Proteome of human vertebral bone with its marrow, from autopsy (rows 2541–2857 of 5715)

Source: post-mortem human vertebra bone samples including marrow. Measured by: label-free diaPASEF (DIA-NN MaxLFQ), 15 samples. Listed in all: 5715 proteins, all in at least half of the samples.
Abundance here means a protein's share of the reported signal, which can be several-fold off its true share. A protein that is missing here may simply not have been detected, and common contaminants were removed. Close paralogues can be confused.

UBA5 (Ubiquitin-like modifier-activating enzyme 5); 45 ppm
DNAJC10 (DnaJ homolog subfamily C member 10); 45 ppm
PI4K2A (Phosphatidylinositol 4-kinase type 2-alpha); 45 ppm
BAG2 (BAG family molecular chaperone regulator 2); 45 ppm
MAOB (Amine oxidase [flavin-containing] B); 45 ppm
BCLAF1 (Bcl-2-associated transcription factor 1); 45 ppm
CYTH4 (Cytohesin-4); 45 ppm
ATP6V0A1 (V-type proton ATPase 116 kDa subunit a 1); 45 ppm
FBLN1 (Fibulin-1); 45 ppm
HTATSF1 (17S U2 SnRNP complex component HTATSF1); 45 ppm
PTPN1 (Tyrosine-protein phosphatase non-receptor type 1); 45 ppm
STRN (Striatin); 45 ppm
INTS1 (Integrator complex subunit 1); 45 ppm
ERGIC1 (Endoplasmic reticulum-Golgi intermediate compartment protein 1); 45 ppm
WASHC5 (WASH complex subunit 5); 45 ppm
TRIR (Telomerase RNA component interacting RNase); 45 ppm
GSTM2 (Glutathione S-transferase Mu 2); 45 ppm
ARRB2 (Beta-arrestin-2); 45 ppm
TBXAS1 (Thromboxane-A synthase); 45 ppm
COPS5 (COP9 signalosome complex subunit 5); 44 ppm
ISG20 (Interferon-stimulated gene 20 kDa protein); 44 ppm
STX5 (Syntaxin-5); 44 ppm
EIF2B2 (Translation initiation factor eIF2B subunit beta); 44 ppm
NAA10 (N-alpha-acetyltransferase 10); 44 ppm
CSNK1A1 (Casein kinase I isoform alpha); 44 ppm
AP3M1 (AP-3 complex subunit mu-1); 44 ppm
ECPAS (Proteasome adapter and scaffold protein ECM29); 44 ppm
MFSD10 (Major facilitator superfamily domain-containing protein 10); 44 ppm
SMAP2 (Stromal membrane-associated protein 2); 44 ppm
FAM107B (Protein FAM107B); 44 ppm
CIAO1 (Probable cytosolic iron-sulfur protein assembly protein CIAO1); 44 ppm
RBP7 (Retinoid-binding protein 7); 44 ppm
MAD2L1 (Mitotic spindle assembly checkpoint protein MAD2A); 44 ppm
NUDCD1 (NudC domain-containing protein 1); 44 ppm
NID2 (Nidogen-2); 44 ppm
C5AR1 (C5a anaphylatoxin chemotactic receptor 1); 44 ppm, found in 14 of 15
SCAF4 (SR-related and CTD-associated factor 4); 44 ppm
ARL3 (ADP-ribosylation factor-like protein 3); 44 ppm
EIF2B5 (Translation initiation factor eIF2B subunit epsilon); 44 ppm
RAB37 (Ras-related protein Rab-37); 44 ppm, found in 14 of 15
MCCC1 (Methylcrotonoyl-CoA carboxylase subunit alpha, mitochondrial); 44 ppm
XPNPEP1 (Xaa-Pro aminopeptidase 1); 44 ppm
RPS6KA3 (Ribosomal protein S6 kinase alpha-3); 44 ppm
MANBA (Beta-mannosidase); 44 ppm
NDUFB1 (NADH dehydrogenase [ubiquinone] 1 beta subcomplex subunit 1); 44 ppm
HTRA2 (Serine protease HTRA2, mitochondrial); 44 ppm
RNF20 (E3 ubiquitin-protein ligase BRE1A); 44 ppm
PRXL2A (Peroxiredoxin-like 2A); 44 ppm, found in 14 of 15
EIF2A (Eukaryotic translation initiation factor 2A); 44 ppm
PUDP (Pseudouridine-5'-phosphatase); 44 ppm
MRPL47 (Large ribosomal subunit protein uL29m); 44 ppm
EXOSC6 (Exosome complex component MTR3); 44 ppm
DPCD (Protein DPCD); 44 ppm, found in 14 of 15
CUL5 (Cullin-5); 44 ppm
MGAT2 (Alpha-1,6-mannosyl-glycoprotein 2-beta-N-acetylglucosaminyltransferase); 44 ppm
MMS19 (MMS19 nucleotide excision repair protein homolog); 44 ppm
RBM38 (RNA-binding protein 38); 44 ppm, found in 14 of 15
USP9Y/USP9X (Ubiquitin carboxyl-terminal hydrolase 9Y); 43 ppm
RFC3 (Replication factor C subunit 3); 43 ppm
MRPS6 (Small ribosomal subunit protein bS6m); 43 ppm
CD55 (Complement decay-accelerating factor); 43 ppm
PWP1 (Periodic tryptophan protein 1 homolog); 43 ppm
ANKRD17/ANKHD1 (Ankyrin repeat domain-containing protein 17); 43 ppm
CRYAB (Alpha-crystallin B chain); 43 ppm
VPS18 (Vacuolar protein sorting-associated protein 18 homolog); 43 ppm
SFXN1 (Sideroflexin-1); 43 ppm
MRPS22 (Small ribosomal subunit protein mS22); 43 ppm
AGPS (Alkyldihydroxyacetonephosphate synthase, peroxisomal); 43 ppm
PXN (Paxillin); 43 ppm, found in 14 of 15
DNPH1 (5-hydroxymethyl-dUMP N-hydrolase); 43 ppm
MTRF1 (Peptide chain release factor 1, mitochondrial); 43 ppm, found in 14 of 15
FAM98B (Protein FAM98B); 43 ppm
UBAP2L (Ubiquitin-associated protein 2-like); 43 ppm
MRPL58 (Large ribosomal subunit protein mL62); 43 ppm
DYNLL1 (Dynein light chain 1, cytoplasmic); 43 ppm
GALNT11 (Polypeptide N-acetylgalactosaminyltransferase 11); 43 ppm
HBZ (Hemoglobin subunit zeta); 43 ppm, found in 14 of 15
LSP1 (Lymphocyte-specific protein 1); 43 ppm, found in 14 of 15
YOD1 (Ubiquitin thioesterase OTU1); 43 ppm
RPAP3 (RNA polymerase II-associated protein 3); 43 ppm
VSIR (V-type immunoglobulin domain-containing suppressor of T-cell activation); 43 ppm
ZC3H7A (Zinc finger CCCH domain-containing protein 7A); 43 ppm, found in 13 of 15
PDLIM7 (PDZ and LIM domain protein 7); 43 ppm, found in 14 of 15
DDX42 (ATP-dependent RNA helicase DDX42); 43 ppm
SLC25A12 (Electrogenic aspartate/glutamate antiporter SLC25A12, mitochondrial); 43 ppm
POLE (DNA polymerase epsilon catalytic subunit A); 43 ppm, found in 14 of 15
SELENOH (Selenoprotein H); 43 ppm
TP53RK (EKC/KEOPS complex subunit TP53RK); 43 ppm
IQGAP3 (Ras GTPase-activating-like protein IQGAP3); 43 ppm, found in 14 of 15
NFYB (Nuclear transcription factor Y subunit beta); 43 ppm, found in 14 of 15
CLYBL (Citramalyl-CoA lyase, mitochondrial); 43 ppm, found in 14 of 15
RTCA (RNA 3'-terminal phosphate cyclase); 43 ppm
GMDS (GDP-mannose 4,6 dehydratase); 43 ppm
FAF2 (FAS-associated factor 2); 43 ppm
GMEB1 (Glucocorticoid modulatory element-binding protein 1); 43 ppm
CALCOCO1 (Calcium-binding and coiled-coil domain-containing protein 1); 43 ppm
ALDH1A3 (Retinaldehyde dehydrogenase 3); 43 ppm
ASAP1 (Arf-GAP with SH3 domain, ANK repeat and PH domain-containing protein 1); 43 ppm
VSIG4 (V-set and immunoglobulin domain-containing protein 4); 43 ppm
TRIM58 (E3 ubiquitin-protein ligase TRIM58); 43 ppm
TRAPPC4 (Trafficking protein particle complex subunit 4); 43 ppm
PRPSAP1 (Phosphoribosyl pyrophosphate synthase-associated protein 1); 43 ppm
DNAJA3 (DnaJ homolog subfamily A member 3, mitochondrial); 43 ppm
KIF2C (Kinesin-like protein KIF2C); 43 ppm
NUDCD2 (NudC domain-containing protein 2); 43 ppm
UNC45A (Protein unc-45 homolog A); 43 ppm
GIMAP4 (GTPase IMAP family member 4); 43 ppm
LAMTOR1 (Ragulator complex protein LAMTOR1); 43 ppm
MYBBP1A (Myb-binding protein 1A); 42 ppm
YTHDF1/YTHDF2 (YTH domain-containing family protein 1); 42 ppm, found in 14 of 15
WDR18 (WD repeat-containing protein 18); 42 ppm
CDK11B/CDK11A (Cyclin-dependent kinase 11B); 42 ppm
GMIP (GEM-interacting protein); 42 ppm
SRP54 (Signal recognition particle subunit SRP54); 42 ppm
SNX17 (Sorting nexin-17); 42 ppm
RPS6KA2/RPS6KA1 (Ribosomal protein S6 kinase alpha-2); 42 ppm
HLA-E (HLA class I histocompatibility antigen, alpha chain E); 42 ppm, found in 14 of 15
ARMC8 (Armadillo repeat-containing protein 8); 42 ppm
PPP2R2A (Serine/threonine-protein phosphatase 2A 55 kDa regulatory subunit B alpha isoform); 42 ppm
ABCD3 (ATP-binding cassette sub-family D member 3); 42 ppm
DNAJB2 (DnaJ homolog subfamily B member 2); 42 ppm
ACOT9 (Acyl-coenzyme A thioesterase 9, mitochondrial); 42 ppm
PGM3 (Phosphoacetylglucosamine mutase); 42 ppm
PPM1A (Protein phosphatase 1A); 42 ppm
PCYOX1L (Prenylcysteine oxidase 1-like); 42 ppm
C7 (Complement component C7); 42 ppm
SGTA (Small glutamine-rich tetratricopeptide repeat-containing protein alpha); 42 ppm
KBTBD11 (Kelch repeat and BTB domain-containing protein 11); 42 ppm
CAMSAP3 (Calmodulin-regulated spectrin-associated protein 3); 42 ppm, found in 14 of 15
C1R (Complement C1r subcomponent); 42 ppm
MYL3 (Myosin light chain 3); 42 ppm, found in 12 of 15
RBM10 (RNA-binding protein 10); 42 ppm
NAT10 (RNA cytidine acetyltransferase); 42 ppm
IDH3B (Isocitrate dehydrogenase [NAD] subunit beta, mitochondrial); 42 ppm
HCK (Tyrosine-protein kinase HCK); 42 ppm
SIN3A (Paired amphipathic helix protein Sin3a); 42 ppm
MRPS2 (Small ribosomal subunit protein uS2m); 42 ppm
SLFN5 (Schlafen family member 5); 42 ppm
CR1 (Complement receptor type 1); 42 ppm
SP140L (Nuclear body protein SP140-like protein); 42 ppm, found in 12 of 15
MCAM (Cell surface glycoprotein MUC18); 42 ppm
ARHGAP17 (Rho GTPase-activating protein 17); 42 ppm
SLC7A1 (High affinity cationic amino acid transporter 1); 42 ppm
QNG1 (Queuosine 5'-phosphate N-glycosylase/hydrolase); 42 ppm
TMEM63A (Mechanosensitive cation channel TMEM63A); 42 ppm
WDFY1 (WD repeat and FYVE domain-containing protein 1); 42 ppm
GUK1 (Guanylate kinase); 42 ppm
GAA (Lysosomal alpha-glucosidase); 42 ppm
THAP4 (Peroxynitrite isomerase THAP4); 42 ppm, found in 13 of 15
MED12 (Mediator of RNA polymerase II transcription subunit 12); 42 ppm
PBRM1 (Protein polybromo-1); 42 ppm
CWC15 (Spliceosome-associated protein CWC15 homolog); 42 ppm, found in 14 of 15
CRAT (Carnitine O-acetyltransferase); 42 ppm
MYBPC2 (Myosin-binding protein C, fast-type); 41 ppm, found in 14 of 15
NTPCR (Cancer-related nucleoside-triphosphatase); 41 ppm
ZPR1 (Zinc finger protein ZPR1); 41 ppm
KLC1 (Kinesin light chain 1); 41 ppm
DDX50 (ATP-dependent RNA helicase DDX50); 41 ppm, found in 14 of 15
CPSF7 (Cleavage and polyadenylation specificity factor subunit 7); 41 ppm
EMB (Embigin); 41 ppm
RCOR1 (REST corepressor 1); 41 ppm, found in 14 of 15
MARF1 (Meiosis regulator and mRNA stability factor 1); 41 ppm
PDHX (Pyruvate dehydrogenase protein X component, mitochondrial); 41 ppm
ERAP2 (Endoplasmic reticulum aminopeptidase 2); 41 ppm, found in 11 of 15
RBM3 (RNA-binding protein 3); 41 ppm
UHRF1 (E3 ubiquitin-protein ligase UHRF1); 41 ppm
STK38 (Serine/threonine-protein kinase 38); 41 ppm
LYVE1 (Lymphatic vessel endothelial hyaluronic acid receptor 1); 41 ppm
NRBF2 (Nuclear receptor-binding factor 2); 41 ppm
FAHD2A (Oxaloacetate tautomerase FAHD2A, mitochondrial); 41 ppm
SEC63 (Translocation protein SEC63 homolog); 41 ppm
DDX43 (Probable ATP-dependent RNA helicase DDX43); 41 ppm
COQ9 (Ubiquinone biosynthesis protein COQ9, mitochondrial); 41 ppm
CDK2 (Cyclin-dependent kinase 2); 41 ppm
ZMPSTE24 (CAAX prenyl protease 1 homolog); 41 ppm
C8B (Complement component C8 beta chain); 41 ppm
TAP1 (Antigen peptide transporter 1); 41 ppm
NCAPG (Condensin complex subunit 3); 41 ppm
AMDHD2 (N-acetylglucosamine-6-phosphate deacetylase); 41 ppm
LRCH4 (Leucine-rich repeat and calponin homology domain-containing protein 4); 41 ppm
CUL2 (Cullin-2); 41 ppm
NPLOC4 (Nuclear protein localization protein 4 homolog); 41 ppm
TUBA8 (Tubulin alpha-8 chain); 41 ppm, found in 14 of 15
SLC25A13 (Electrogenic aspartate/glutamate antiporter SLC25A13, mitochondrial); 41 ppm
OPTN (Optineurin); 41 ppm
RBBP5 (Retinoblastoma-binding protein 5); 41 ppm
GSTT1 (Glutathione S-transferase theta-1); 41 ppm, found in 12 of 15
FTO (Alpha-ketoglutarate-dependent dioxygenase FTO); 41 ppm
THEM6 (Protein THEM6); 41 ppm, found in 14 of 15
PRTFDC1 (Phosphoribosyltransferase domain-containing protein 1); 41 ppm
BAZ1A (Bromodomain adjacent to zinc finger domain protein 1A); 41 ppm
PRSS57 (Serine protease 57); 41 ppm
P4HA1 (Prolyl 4-hydroxylase subunit alpha-1); 41 ppm
EXOC2 (Exocyst complex component 2); 41 ppm
CIP2A (Protein CIP2A); 41 ppm
TIA1 (Cytotoxic granule associated RNA binding protein TIA1); 41 ppm, found in 14 of 15
PRPF4 (U4/U6 small nuclear ribonucleoprotein Prp4); 40 ppm
MYD88 (Myeloid differentiation primary response protein MyD88); 40 ppm
UBLCP1 (Ubiquitin-like domain-containing CTD phosphatase 1); 40 ppm
RFC2 (Replication factor C subunit 2); 40 ppm
METTL13 (eEF1A lysine and N-terminal methyltransferase); 40 ppm
MFN2 (Mitofusin-2); 40 ppm
COG7 (Conserved oligomeric Golgi complex subunit 7); 40 ppm, found in 13 of 15
PDS5B (Sister chromatid cohesion protein PDS5 homolog B); 40 ppm
UBE2T (Ubiquitin-conjugating enzyme E2 T); 40 ppm, found in 14 of 15
GCDH (Glutaryl-CoA dehydrogenase, mitochondrial); 40 ppm
EXOC3 (Exocyst complex component 3); 40 ppm
EXOC4 (Exocyst complex component 4); 40 ppm
CIAPIN1 (Anamorsin); 40 ppm
COL4A2 (Collagen alpha-2(IV) chain); 40 ppm
PMPCB (Mitochondrial-processing peptidase subunit beta); 40 ppm
SMARCC1 (SWI/SNF complex subunit SMARCC1); 40 ppm
TACC3 (Transforming acidic coiled-coil-containing protein 3); 40 ppm
CBX5 (Chromobox protein homolog 5); 40 ppm
ACTR1A (Alpha-centractin); 40 ppm
CDC73 (Parafibromin); 40 ppm
KEL (Kell blood group glycoprotein); 40 ppm, found in 12 of 15
RRM2 (Ribonucleoside-diphosphate reductase subunit M2); 40 ppm
ITGA4 (Integrin alpha-4); 40 ppm
MAFG (Transcription factor MafG); 40 ppm
PNPT1 (Polyribonucleotide nucleotidyltransferase 1, mitochondrial); 40 ppm
NAA16/NAA15 (N-alpha-acetyltransferase 16, NatA auxiliary subunit); 40 ppm
CCNK (Cyclin-K); 40 ppm
ERLEC1 (Endoplasmic reticulum lectin 1); 40 ppm
MRPL19 (Large ribosomal subunit protein bL19m); 40 ppm
RAD18 (E3 ubiquitin-protein ligase RAD18); 40 ppm, found in 14 of 15
PUS1 (Pseudouridylate synthase 1 homolog); 40 ppm
NDUFA12 (NADH dehydrogenase [ubiquinone] 1 alpha subcomplex subunit 12); 40 ppm, found in 14 of 15
ZFR (Zinc finger RNA-binding protein); 40 ppm
CDA (Cytidine deaminase); 40 ppm
DRG1 (Developmentally-regulated GTP-binding protein 1); 40 ppm
SELENOF (Selenoprotein F); 40 ppm
ARL2 (ADP-ribosylation factor-like protein 2); 40 ppm
LTN1 (E3 ubiquitin-protein ligase listerin); 40 ppm
COL4A1 (Collagen alpha-1(IV) chain); 39 ppm
KIF15 (Kinesin-like protein KIF15); 39 ppm
SART1 (U4/U6.U5 tri-snRNP-associated protein 1); 39 ppm
ADCY6 (Adenylate cyclase type 6); 39 ppm
MRPS26 (Small ribosomal subunit protein mS26); 39 ppm, found in 14 of 15
NLN (Neurolysin, mitochondrial); 39 ppm
SYMPK (Symplekin); 39 ppm
BPNT1 (3'(2'),5'-bisphosphate nucleotidase 1); 39 ppm
HBS1L (HBS1-like protein); 39 ppm
SNAPIN (SNARE-associated protein Snapin); 39 ppm
EML2 (Echinoderm microtubule-associated protein-like 2); 39 ppm, found in 14 of 15
SAP30 (Histone deacetylase complex subunit SAP30); 39 ppm, found in 11 of 15
PIGS (GPI-anchor transamidase component PIGS); 39 ppm
PDK3 ([Pyruvate dehydrogenase (acetyl-transferring)] kinase isozyme 3, mitochondrial); 39 ppm
BTK (Tyrosine-protein kinase BTK); 39 ppm
GIT2 (ARF GTPase-activating protein GIT2); 39 ppm
DYNC1LI1 (Cytoplasmic dynein 1 light intermediate chain 1); 39 ppm
NUDT4B/NUDT4 (Diphosphoinositol polyphosphate phosphohydrolase NUDT4B); 39 ppm, found in 14 of 15
PAIP1 (Polyadenylate-binding protein-interacting protein 1); 39 ppm
DOCK11 (Dedicator of cytokinesis protein 11); 39 ppm
SURF4 (Surfeit locus protein 4); 39 ppm
GALE (UDP-glucose 4-epimerase); 39 ppm
GABPA (GA-binding protein alpha chain); 39 ppm
HLA-DPB1 (HLA class II histocompatibility antigen, DP beta 1 chain); 39 ppm
VPS36 (Vacuolar protein-sorting-associated protein 36); 39 ppm
IMPA2 (Inositol monophosphatase 2); 39 ppm, found in 14 of 15
UBASH3B (Ubiquitin-associated and SH3 domain-containing protein B); 39 ppm
PPWD1 (Peptidylprolyl isomerase domain and WD repeat-containing protein 1); 39 ppm
SAMD1 (Sterile alpha motif domain-containing protein 1); 39 ppm
PRG4 (Proteoglycan 4); 39 ppm
LIN7C (Protein lin-7 homolog C); 39 ppm
PPP6R3 (Serine/threonine-protein phosphatase 6 regulatory subunit 3); 39 ppm
VPS33A (Vacuolar protein sorting-associated protein 33A); 39 ppm
PLCH1 (1-phosphatidylinositol 4,5-bisphosphate phosphodiesterase eta-1); 39 ppm
B4GALT5 (Beta-1,4-galactosyltransferase 5); 39 ppm
TNXB (Tenascin-X); 39 ppm
NPC1 (NPC intracellular cholesterol transporter 1); 39 ppm
CTSE (Cathepsin E); 39 ppm
MRPL57 (Large ribosomal subunit protein mL63); 39 ppm
SAMSN1 (SAM domain-containing protein SAMSN-1); 39 ppm
TOMM5 (Mitochondrial import receptor subunit TOM5 homolog); 39 ppm
RRS1 (Ribosome biogenesis regulatory protein homolog); 39 ppm, found in 14 of 15
PES1 (Pescadillo homolog); 39 ppm
GFM1 (Elongation factor G, mitochondrial); 38 ppm
METTL16 (RNA N(6)-adenosine-methyltransferase METTL16); 38 ppm
LIG1 (DNA ligase 1); 38 ppm
EXOC8 (Exocyst complex component 8); 38 ppm
NLRX1 (NLR family member X1); 38 ppm
HDAC6 (Protein deacetylase HDAC6); 38 ppm, found in 14 of 15
NRBP1 (Nuclear receptor-binding protein); 38 ppm
SNCA (Alpha-synuclein); 38 ppm
TMCC3 (Transmembrane and coiled-coil domain protein 3); 38 ppm, found in 13 of 15
THOP1 (Thimet oligopeptidase); 38 ppm
TK2 (Thymidine kinase 2, mitochondrial); 38 ppm, found in 14 of 15
KIF4A (Chromosome-associated kinesin KIF4A); 38 ppm
ARFGEF1 (Brefeldin A-inhibited guanine nucleotide-exchange protein 1); 38 ppm
STAT2 (Signal transducer and activator of transcription 2); 38 ppm
RASSF2 (Ras association domain-containing protein 2); 38 ppm
TOMM20 (Mitochondrial import receptor subunit TOM20 homolog); 38 ppm
MRPL50 (Large ribosomal subunit protein mL50); 38 ppm
TEX10 (Testis-expressed protein 10); 38 ppm
MRPL45 (Large ribosomal subunit protein mL45); 38 ppm
MGAT1 (Alpha-1,3-mannosyl-glycoprotein 2-beta-N-acetylglucosaminyltransferase); 38 ppm
UCHL3 (Ubiquitin carboxyl-terminal hydrolase isozyme L3); 38 ppm
ST13 (Hsc70-interacting protein); 38 ppm
PLCB2 (1-phosphatidylinositol 4,5-bisphosphate phosphodiesterase beta-2); 38 ppm
ISG15 (Ubiquitin-like protein ISG15); 38 ppm
CCDC90B (Coiled-coil domain-containing protein 90B, mitochondrial); 38 ppm
LARP4B (La-related protein 4B); 38 ppm
TES (Testin); 38 ppm
OTULIN (Ubiquitin thioesterase otulin); 38 ppm
NIPSNAP1 (Protein NipSnap homolog 1); 38 ppm
WBP11 (WW domain-binding protein 11); 38 ppm, found in 13 of 15
CCDC93 (Coiled-coil domain-containing protein 93); 38 ppm
UGDH (UDP-glucose 6-dehydrogenase); 38 ppm
SNX20 (Sorting nexin-20); 38 ppm
SEPTIN8 (Septin-8); 38 ppm
ATL2 (Atlastin-2); 38 ppm
TBCC (Tubulin-specific chaperone C); 38 ppm
TBCD (Tubulin-specific chaperone D); 38 ppm
NUP107 (Nuclear pore complex protein Nup107); 38 ppm
NUP85 (Nuclear pore complex protein Nup85); 38 ppm
ESAM (Endothelial cell-selective adhesion molecule); 38 ppm